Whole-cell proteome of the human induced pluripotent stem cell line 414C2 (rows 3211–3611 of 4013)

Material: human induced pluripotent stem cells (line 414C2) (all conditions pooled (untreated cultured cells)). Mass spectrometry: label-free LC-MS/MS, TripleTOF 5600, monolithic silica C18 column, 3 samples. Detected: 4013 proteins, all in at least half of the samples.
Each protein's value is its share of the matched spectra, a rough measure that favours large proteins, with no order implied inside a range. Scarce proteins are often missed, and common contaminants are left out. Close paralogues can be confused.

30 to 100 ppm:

| Gene | Protein |
| --- | --- |
| AAR2 | Protein AAR2 homolog |
| ACYP1 | Acylphosphatase-1 |
| AFG2A | ATPase family gene 2 protein homolog A |
| AKAP9 | A-kinase anchor protein 9 |
| ARHGEF10 | Rho guanine nucleotide exchange factor 10 |
| ASF1A | Histone chaperone ASF1A |
| ATG16L1 | Autophagy-related protein 16-1 |
| ATP2B4 | Plasma membrane calcium-transporting ATPase 4 |
| ATP6V0A1 | V-type proton ATPase 116 kDa subunit a 1 |
| B2M | Beta-2-microglobulin |
| BRD8 | Bromodomain-containing protein 8 |
| CBX2 | Chromobox protein homolog 2 |
| CDC34 | Ubiquitin-conjugating enzyme E2 R1 |
| CDH3 | Cadherin-3 |
| CDK6 | Cyclin-dependent kinase 6 |
| CDK7 | Cyclin-dependent kinase 7 |
| CFL2 | Cofilin-2 |
| CHMP2A | Charged multivesicular body protein 2a |
| COG6 | Conserved oligomeric Golgi complex subunit 6 |
| COMT | Catechol O-methyltransferase |
| COX7A2L | Cytochrome c oxidase subunit 7A2-like, mitochondrial |
| CSTF2T | Cleavage stimulation factor subunit 2 tau variant |
| DCK | Deoxycytidine kinase |
| DCTD | Deoxycytidylate deaminase |
| DDX55 | ATP-dependent RNA helicase DDX55 |
| DIDO1 | Death-inducer obliterator 1 |
| DOCK1 | Dedicator of cytokinesis protein 1 |
| DPH2 | 2-(3-amino-3-carboxypropyl)histidine synthase subunit 2 |
| EXOC3 | Exocyst complex component 3 |
| FAHD1 | Oxaloacetate tautomerase FAHD1, mitochondrial |
| FCF1 | rRNA-processing protein FCF1 homolog |
| GRB7 | Growth factor receptor-bound protein 7 |
| GSDMD | Gasdermin-D |
| GSK3B | Glycogen synthase kinase-3 beta |
| GSTCD | Glutathione S-transferase C-terminal domain-containing protein |
| GTF2B | Transcription initiation factor IIB |
| GUSB | Beta-glucuronidase |
| GYG1 | Glycogenin-1 |
| HAGH | Hydroxyacylglutathione hydrolase, mitochondrial |
| HIGD2A | HIG1 domain family member 2A, mitochondrial |
| HSD17B7 | 3-keto-steroid reductase/17-beta-hydroxysteroid dehydrogenase 7 |
| INCENP | Inner centromere protein |
| ISCA2 | Iron-sulfur cluster assembly 2 homolog, mitochondrial |
| LAMTOR2 | Ragulator complex protein LAMTOR2 |
| MAGI1 | Membrane-associated guanylate kinase, WW and PDZ domain-containing protein 1 |
| MED16 | Mediator of RNA polymerase II transcription subunit 16 |
| MED21 | Mediator of RNA polymerase II transcription subunit 21 |
| MED24 | Mediator of RNA polymerase II transcription subunit 24 |
| MFN2 | Mitofusin-2 |
| MRPL9 | Large ribosomal subunit protein bL9m |
| MRPS18B | Small ribosomal subunit protein mS40 |
| MTPAP | Poly(A) RNA polymerase, mitochondrial |
| MYO9B | Unconventional myosin-IXb |
| NQO1 | NAD(P)H dehydrogenase [quinone] 1 |
| OCRL | Inositol polyphosphate 5-phosphatase OCRL |
| OGFOD1 | Prolyl 3-hydroxylase OGFOD1 |
| OSBPL10 | Oxysterol-binding protein-related protein 10 |
| OTUD4 | OTU domain-containing protein 4 |
| P3H4 | Endoplasmic reticulum protein SC65 |
| PAAF1 | Proteasomal ATPase-associated factor 1 |
| PBXIP1 | Pre-B-cell leukemia transcription factor-interacting protein 1 |
| PHF14 | PHD finger protein 14 |
| PI4K2A | Phosphatidylinositol 4-kinase type 2-alpha |
| PIPOX | Peroxisomal sarcosine oxidase |
| PKN1 | Serine/threonine-protein kinase N1 |
| PNISR | Arginine/serine-rich protein PNISR |
| PNPLA6 | Patatin-like phospholipase domain-containing protein 6 |
| POFUT2 | GDP-fucose protein O-fucosyltransferase 2 |
| PRORP | Mitochondrial ribonuclease P catalytic subunit |
| PTPN6 | Tyrosine-protein phosphatase non-receptor type 6 |
| RAB8B | Ras-related protein Rab-8B |
| RHOT1 | Mitochondrial Rho GTPase 1 |
| RINT1 | RAD50-interacting protein 1 |
| RPS6KA1 | Ribosomal protein S6 kinase alpha-1 |
| SAAL1 | Protein SAAL1 |
| SCAMP2 | Secretory carrier-associated membrane protein 2 |
| SEPTIN8 | Septin-8 |
| SH3GLB1 | Endophilin-B1 |
| SMAD2 | Mothers against decapentaplegic homolog 2 |
| SMAP1 | Stromal membrane-associated protein 1 |
| SMG7 | Nonsense-mediated mRNA decay factor SMG7 |
| SP3 | Transcription factor Sp3 |
| SPART | Spartin |
| SPAST | Spastin |
| SSU72 | RNA polymerase II subunit A C-terminal domain phosphatase SSU72 |
| STX3 | Syntaxin-3 |
| TAB1 | TGF-beta-activated kinase 1 and MAP3K7-binding protein 1 |
| TCF20 | Transcription factor 20 |
| TRIOBP | TRIO and F-actin-binding protein |
| TRMT11 | tRNA (guanine(10)-N(2))-methyltransferase TRMT11 |
| TSTD1 | Thiosulfate:glutathione sulfurtransferase |
| TTI2 | TELO2-interacting protein 2 |
| UQCR10 | Cytochrome b-c1 complex subunit 9 |
| URI1 | Unconventional prefoldin RPB5 interactor 1 |
| VLDLR | Very low-density lipoprotein receptor |
| VPS4A | Vacuolar protein sorting-associated protein 4A |
| WDR41 | WD repeat-containing protein 41 |
| WDR46 | WD repeat-containing protein 46 |
| YTHDC2 | 3'-5' RNA helicase YTHDC2 |

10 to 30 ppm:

| Gene | Description |
| --- | --- |
| ABCB7 | Iron-sulfur clusters transporter ABCB7, mitochondrial |
| ABHD17B | Alpha/beta hydrolase domain-containing protein 17B |
| ACAD10 | Acyl-CoA dehydrogenase family member 10 |
| ACTR5 | Actin-related protein 5 |
| ADPRS | ADP-ribosylhydrolase ARH3 |
| AGO1 | Protein argonaute-1 |
| AHCYL2 | Adenosylhomocysteinase 3 |
| AKAP13 | A-kinase anchor protein 13 |
| AKAP17A | A-kinase anchor protein 17A |
| ALKBH5 | RNA demethylase ALKBH5 |
| ANAPC2 | Anaphase-promoting complex subunit 2 |
| ANGEL2 | Protein angel homolog 2 |
| ANKRD28 | Serine/threonine-protein phosphatase 6 regulatory ankyrin repeat subunit A |
| ANKS1A | Ankyrin repeat and SAM domain-containing protein 1A |
| ANKZF1 | tRNA endonuclease ANKZF1 |
| ARFGEF3 | Brefeldin A-inhibited guanine nucleotide-exchange protein 3 |
| ARFIP2 | Arfaptin-2 |
| ARG2 | Arginase-2, mitochondrial |
| ARIH2 | E3 ubiquitin-protein ligase ARIH2 |
| ATAD2B | ATPase family AAA domain-containing protein 2B |
| ATAT1 | Alpha-tubulin N-acetyltransferase 1 |
| ATP2C1 | Calcium-transporting ATPase type 2C member 1 |
| ATXN2 | Ataxin-2 |
| AUTS2 | Autism susceptibility gene 2 protein |
| BCKDK | Branched-chain alpha-ketoacid dehydrogenase kinase |
| BCL7C | B-cell CLL/lymphoma 7 protein family member C |
| BDH1 | D-beta-hydroxybutyrate dehydrogenase, mitochondrial |
| BLM | RecQ-like DNA helicase BLM |
| BOD1 | Biorientation of chromosomes in cell division protein 1 |
| BPHL | Serine hydrolase BPHL |
| BRD2 | Bromodomain-containing protein 2 |
| BUB1 | Mitotic checkpoint serine/threonine-protein kinase BUB1 |
| C19orf53 | Leydig cell tumor 10 kDa protein homolog |
| C2CD5 | C2 domain-containing protein 5 |
| C9orf78 | Splicing factor C9orf78 |
| CA14 | Carbonic anhydrase 14 |
| CACHD1 | VWFA and cache domain-containing protein 1 |
| CAMK2G | Calcium/calmodulin-dependent protein kinase type II subunit gamma |
| CASP6 | Caspase-6 |
| CAST | Calpastatin |
| CC2D1A | Coiled-coil and C2 domain-containing protein 1A |
| CCDC86 | Coiled-coil domain-containing protein 86 |
| CCNK | Cyclin-K |
| CDH2 | Cadherin-2 |
| CDK12 | Cyclin-dependent kinase 12 |
| CDK16 | Cyclin-dependent kinase 16 |
| CDK2AP1 | Cyclin-dependent kinase 2-associated protein 1 |
| CEP170 | Centrosomal protein of 170 kDa |
| CEP250 | Centrosome-associated protein CEP250 |
| CHML | Rab proteins geranylgeranyltransferase component A 2 |
| CHMP1A | Charged multivesicular body protein 1a |
| CHMP1B | Charged multivesicular body protein 1b |
| CLPTM1L | Lipid scramblase CLPTM1L |
| CLYBL | Citramalyl-CoA lyase, mitochondrial |
| CNN1 | Calponin-1 |
| CNNM3 | Metal transporter CNNM3 |
| COG2 | Conserved oligomeric Golgi complex subunit 2 |
| COG5 | Conserved oligomeric Golgi complex subunit 5 |
| COX7C | Cytochrome c oxidase subunit 7C, mitochondrial |
| CPSF4 | Cleavage and polyadenylation specificity factor subunit 4 |
| CROCC | Rootletin |
| CTSH | Pro-cathepsin H |
| CWC22 | Pre-mRNA-splicing factor CWC22 homolog |
| DAG1 | Dystroglycan 1 |
| DBR1 | Lariat debranching enzyme |
| DCAF1 | DDB1- and CUL4-associated factor 1 |
| DDX31 | ATP-dependent DNA helicase DDX31 |
| DGLUCY | D-glutamate cyclase, mitochondrial |
| DHODH | Dihydroorotate dehydrogenase (quinone), mitochondrial |
| DNAH5 | Dynein axonemal heavy chain 5 |
| DOLPP1 | Dolichyldiphosphatase 1 |
| DPH5 | Diphthine methyl ester synthase |
| DUSP3 | Dual specificity protein phosphatase 3 |
| ECHDC1 | Ethylmalonyl-CoA decarboxylase |
| EEF1A2 | Elongation factor 1-alpha 2 |
| EEFSEC | Selenocysteine-specific elongation factor |
| EHBP1 | EH domain-binding protein 1 |
| EMC3 | ER membrane protein complex subunit 3 |
| EMC4 | ER membrane protein complex subunit 4 |
| EMC8 | ER membrane protein complex subunit 8 |
| ERLEC1 | Endoplasmic reticulum lectin 1 |
| FADS1 | Acyl-CoA (8-3)-desaturase |
| FAM50A | Protein FAM50A |
| FECH | Ferrochelatase, mitochondrial |
| FHL3 | Four and a half LIM domains protein 3 |
| FN3KRP | Ketosamine-3-kinase |
| FOXO1 | Forkhead box protein O1 |
| FUCA1 | Tissue alpha-L-fucosidase |
| GABARAPL2 | Gamma-aminobutyric acid receptor-associated protein-like 2 |
| GALC | Galactocerebrosidase |
| GATD1 | Glutamine amidotransferase-like class 1 domain-containing protein 1 |
| GCFC2 | Intron Large complex component GCFC2 |
| GCLC | Glutamate--cysteine ligase catalytic subunit |
| GCLM | Glutamate--cysteine ligase regulatory subunit |
| GDAP1 | Ganglioside-induced differentiation-associated protein 1 |
| GEMIN6 | Gem-associated protein 6 |
| GIGYF1 | GRB10-interacting GYF protein 1 |
| GLIPR2 | Golgi-associated plant pathogenesis-related protein 1 |
| GMEB1 | Glucocorticoid modulatory element-binding protein 1 |
| GNA11 | Guanine nucleotide-binding protein subunit alpha-11 |
| GNAO1 | Guanine nucleotide-binding protein G(o) subunit alpha |
| GOSR1 | Golgi SNAP receptor complex member 1 |
| GPAA1 | GPI-anchor transamidase component GPAA1 |
| GPATCH8 | G patch domain-containing protein 8 |
| GPT2 | Alanine aminotransferase 2 |
| GRAMD1A | Protein Aster-A |
| GRB10 | Growth factor receptor-bound protein 10 |
| GUF1 | Translation factor GUF1, mitochondrial |
| GULP1 | PTB domain-containing engulfment adapter protein 1 |
| HDDC2 | 5'-deoxynucleotidase HDDC2 |
| HEATR6 | HEAT repeat-containing protein 6 |
| HMG20B | SWI/SNF-related matrix-associated actin-dependent regulator of chromatin subfamily E member 1-related |
| HMGXB4 | HMG domain-containing protein 4 |
| HPS6 | BLOC-2 complex member HPS6 |
| HSPA13 | Heat shock 70 kDa protein 13 |
| HTATIP2 | Protein HTATIP2 |
| IDH3B | Isocitrate dehydrogenase [NAD] subunit beta, mitochondrial |
| INTS5 | Integrator complex subunit 5 |
| INTS9 | Integrator complex subunit 9 |
| KDM2B | Lysine-specific demethylase 2B |
| KIAA2013 | Uncharacterized protein KIAA2013 |
| KIF3A | Kinesin-like protein KIF3A |
| KIF3C | Kinesin-like protein KIF3C |
| KLHL7 | Kelch-like protein 7 |
| KYAT1 | Kynurenine--oxoglutarate transaminase 1 |
| LENG8 | Leukocyte receptor cluster member 8 |
| LIMD1 | LIM domain-containing protein 1 |
| LIPA | Lysosomal acid lipase/cholesteryl ester hydrolase |
| LRRC8A | Volume-regulated anion channel subunit LRRC8A |
| LRRN1 | Leucine-rich repeat neuronal protein 1 |
| MAGT1 | Dolichyl-diphosphooligosaccharide--protein glycosyltransferase subunit MAGT1 |
| MAIP1 | m-AAA protease-interacting protein 1, mitochondrial |
| MAN1B1 | Endoplasmic reticulum mannosyl-oligosaccharide 1,2-alpha-mannosidase |
| MAP2 | Microtubule-associated protein 2 |
| MAP3K7 | Mitogen-activated protein kinase kinase kinase 7 |
| MAPK8 | Mitogen-activated protein kinase 8 |
| MARK3 | MAP/microtubule affinity-regulating kinase 3 |
| MAZ | Myc-associated zinc finger protein |
| MCM3AP | Germinal-center associated nuclear protein |
| MEAF6 | Chromatin modification-related protein MEAF6 |
| MED17 | Mediator of RNA polymerase II transcription subunit 17 |
| MEMO1 | Protein MEMO1 |
| MEN1 | Menin |
| MEST | Mesoderm-specific transcript homolog protein |
| MICU1 | Calcium uptake protein 1, mitochondrial |
| MID1 | E3 ubiquitin-protein ligase Midline-1 |
| MIEN1 | Migration and invasion enhancer 1 |
| MIS18A | Protein Mis18-alpha |
| MNAT1 | CDK-activating kinase assembly factor MAT1 |
| MPRIP | Myosin phosphatase Rho-interacting protein |
| MRPL18 | Large ribosomal subunit protein uL18m |
| MRPL21 | Large ribosomal subunit protein bL21m |
| MRPL22 | Large ribosomal subunit protein uL22m |
| MRPL27 | Large ribosomal subunit protein bL27m |
| MRPL40 | Large ribosomal subunit protein mL40 |
| MRPL46 | Large ribosomal subunit protein mL46 |
| MRPS24 | Small ribosomal subunit protein uS3m |
| MRPS26 | Small ribosomal subunit protein mS26 |
| MSMO1 | Methylsterol monooxygenase 1 |
| MT-ND5 | NADH-ubiquinone oxidoreductase chain 5 |
| MTHFS | 5-formyltetrahydrofolate cyclo-ligase |
| MTM1 | Myotubularin |
| MTMR2 | Phosphatidylinositol-3,5-bisphosphate 3-phosphatase MTMR2 |
| MYL6B | Myosin light chain 6B |
| MYO5A | Unconventional myosin-Va |
| NAA16 | N-alpha-acetyltransferase 16, NatA auxiliary subunit |
| NBAS | NBAS subunit of NRZ tethering complex |
| NCOR1 | Nuclear receptor corepressor 1 |
| NDRG2 | Protein NDRG2 |
| NDUFA11 | NADH dehydrogenase [ubiquinone] 1 alpha subcomplex subunit 11 |
| NFXL1 | NF-X1-type zinc finger protein NFXL1 |
| NIPSNAP3A | Protein NipSnap homolog 3A |
| NOP53 | Ribosome biogenesis protein NOP53 |
| NQO2 | Ribosyldihydronicotinamide dehydrogenase [quinone] |
| NRM | Nurim |
| NSD2 | Histone-lysine N-methyltransferase NSD2 |
| NUDT12 | NAD-capped RNA hydrolase NUDT12 |
| NUDT15 | Nucleotide triphosphate diphosphatase NUDT15 |
| NUDT3 | Diphosphoinositol polyphosphate phosphohydrolase 1 |
| NYNRIN | Protein NYNRIN |
| OBSL1 | Obscurin-like protein 1 |
| OGFOD3 | 2-oxoglutarate and iron-dependent oxygenase domain-containing protein 3 |
| OGFR | Opioid growth factor receptor |
| OIP5 | Protein Mis18-beta |
| OSBPL1A | Oxysterol-binding protein-related protein 1 |
| OSTF1 | Osteoclast-stimulating factor 1 |
| P3H2 | Prolyl 3-hydroxylase 2 |
| PALD1 | Paladin |
| PALS1 | Protein PALS1 |
| PAXX | Protein PAXX |
| PDCD2L | Programmed cell death protein 2-like |
| PDE5A | cGMP-specific 3',5'-cyclic phosphodiesterase |
| PDE6D | Retinal rod rhodopsin-sensitive cGMP 3',5'-cyclic phosphodiesterase subunit delta |
| PDHX | Pyruvate dehydrogenase protein X component, mitochondrial |
| PDXP | Chronophin |
| PHF2 | Lysine-specific demethylase PHF2 |
| PHF23 | PHD finger protein 23 |
| PIMREG | Protein PIMREG |
| PIP4K2C | Phosphatidylinositol 5-phosphate 4-kinase type-2 gamma |
| PISD | Phosphatidylserine decarboxylase proenzyme, mitochondrial |
| PKN2 | Serine/threonine-protein kinase N2 |
| PLIN2 | Perilipin-2 |
| PLXNB2 | Plexin-B2 |
| PMVK | Phosphomevalonate kinase |
| POLI | DNA polymerase iota |
| POLR3B | DNA-directed RNA polymerase III subunit RPC2 |
| POLRMT | DNA-directed RNA polymerase, mitochondrial |
| PPM1F | Protein phosphatase 1F |
| PPP1R2B | Protein phosphatase inhibitor 2 family member B |
| PROM1 | Prominin-1 |
| PSME3IP1 | PSME3-interacting protein |
| PSMG4 | Proteasome assembly chaperone 4 |
| PTGR2 | Prostaglandin reductase 2 |
| QSOX2 | Sulfhydryl oxidase 2 |
| RAB11FIP1 | Rab11 family-interacting protein 1 |
| RAB38 | Ras-related protein Rab-38 |
| RABL3 | Rab-like protein 3 |
| RACGAP1 | Rac GTPase-activating protein 1 |
| RAD51AP1 | RAD51-associated protein 1 |
| RALB | Ras-related protein Ral-B |
| RBM15B | Putative RNA-binding protein 15B |
| RBM7 | RNA-binding protein 7 |
| RFT1 | Man(5)GlcNAc(2)-PP-dolichol translocation protein RFT1 |
| RGPD5 | RANBP2-like and GRIP domain-containing protein 5/6 |
| RHPN2 | Rhophilin-2 |
| RIOK2 | Serine/threonine-protein kinase RIO2 |
| RNF220 | E3 ubiquitin-protein ligase RNF220 |
| RNGTT | mRNA-capping enzyme |
| ROR1 | Inactive tyrosine-protein kinase transmembrane receptor ROR1 |
| RPF1 | Ribosome production factor 1 |
| RPL26L1 | Ribosomal protein uL24-like |
| RPUSD2 | Pseudouridylate synthase RPUSD2 |
| RRAGC | Ras-related GTP-binding protein C |
| RRP15 | RRP15-like protein |
| RTKN | Rhotekin |
| SAP30 | Histone deacetylase complex subunit SAP30 |
| SCAF4 | SR-related and CTD-associated factor 4 |
| SCAI | Protein SCAI |
| SCRN2 | Secernin-2 |
| SEPTIN3 | Neuronal-specific septin-3 |
| SEPTIN6 | Septin-6 |
| SERPINB6 | Serpin B6 |
| SETD2 | Histone-lysine N-methyltransferase SETD2 |
| SFRP2 | Secreted frizzled-related protein 2 |
| SLC25A10 | Mitochondrial dicarboxylate carrier |
| SLC25A12 | Electrogenic aspartate/glutamate antiporter SLC25A12, mitochondrial |
| SMC5 | Structural maintenance of chromosomes protein 5 |
| SMC6 | Structural maintenance of chromosomes protein 6 |
| SMG9 | Nonsense-mediated mRNA decay factor SMG9 |
| SNX3 | Sorting nexin-3 |
| SPATS2L | SPATS2-like protein |
| SRSF4 | Serine/arginine-rich splicing factor 4 |
| SS18 | Protein SSXT |
| SSNA1 | Microtubule nucleation factor SSNA1 |
| STK4 | Serine/threonine-protein kinase 4 |
| STRIP1 | Striatin-interacting protein 1 |
| STUB1 | E3 ubiquitin-protein ligase CHIP |
| STX17 | Syntaxin-17 |
| STX4 | Syntaxin-4 |
| SUPT4H1 | Transcription elongation factor SPT4 |
| SURF6 | Surfeit locus protein 6 |
| SV2A | Synaptic vesicle glycoprotein 2A |
| SYCP1 | Synaptonemal complex protein 1 |
| TAF10 | Transcription initiation factor TFIID subunit 10 |
| TAF9B | Transcription initiation factor TFIID subunit 9B |
| TBC1D17 | TBC1 domain family member 17 |
| TBC1D31 | TBC1 domain family member 31 |
| TES | Testin |
| TGOLN2 | Trans-Golgi network integral membrane protein 2 |
| TGS1 | Trimethylguanosine synthase |
| TMA7B | Translation machinery-associated protein 7B |
| TMED5 | Transmembrane emp24 domain-containing protein 5 |
| TNFRSF10B | Tumor necrosis factor receptor superfamily member 10B |
| TOMM20 | Mitochondrial import receptor subunit TOM20 homolog |
| TOMM5 | Mitochondrial import receptor subunit TOM5 homolog |
| TRIM56 | E3 ubiquitin-protein ligase TRIM56 |
| TRIM59 | Tripartite motif-containing protein 59 |
| TRIR | Telomerase RNA component interacting RNase |
| TUT1 | Speckle targeted PIP5K1A-regulated poly(A) polymerase |
| UBE2H | Ubiquitin-conjugating enzyme E2 H |
| UBE2L6 | Ubiquitin/ISG15-conjugating enzyme E2 L6 |
| UBE2T | Ubiquitin-conjugating enzyme E2 T |
| UBE3C | Ubiquitin-protein ligase E3C |
| USP19 | Ubiquitin carboxyl-terminal hydrolase 19 |
| VEZF1 | Vascular endothelial zinc finger 1 |
| VPS51 | Vacuolar protein sorting-associated protein 51 homolog |
| VWA5A | von Willebrand factor A domain-containing protein 5A |
| WASF2 | Actin-binding protein WASF2 |
| WDR4 | tRNA (guanine-N(7)-)-methyltransferase non-catalytic subunit WDR4 |
| WDR45B | WD repeat domain phosphoinositide-interacting protein 3 |
| WRAP53 | Telomerase Cajal body protein 1 |
| YEATS4 | YEATS domain-containing protein 4 |
| YJU2 | Splicing factor YJU2 |
| ZBTB8OS | Protein archease |
| ZFYVE1 | Zinc finger FYVE domain-containing protein 1 |
| ZMAT2 | Zinc finger matrin-type protein 2 |
| ZNF219 | Zinc finger protein 219 |
| ZNF428 | Zinc finger protein 428 |
| ZNF644 | Zinc finger protein 644 |
| ZNF706 | Zinc finger protein 706 |
| ZNF845 | Zinc finger protein 845 |
| ZNG1A | Zinc-regulated GTPase metalloprotein activator 1A |